**Endonuclease domain containing 1 (endod1), Xenopus tropicalis [A0A803J4P1]**

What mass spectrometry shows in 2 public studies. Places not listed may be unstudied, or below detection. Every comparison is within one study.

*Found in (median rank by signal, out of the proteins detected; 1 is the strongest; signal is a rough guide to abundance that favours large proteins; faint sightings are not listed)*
back skin — #1200 of 2100 (1 study)
toe tip with claw — #1300 of 2100 (1 study)
toe tip — #1600 of 2300 (1 study)

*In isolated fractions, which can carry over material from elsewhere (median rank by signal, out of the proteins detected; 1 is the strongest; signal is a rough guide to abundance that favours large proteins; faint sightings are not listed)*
skin, stratum corneum — #280 of 1200 (1 study)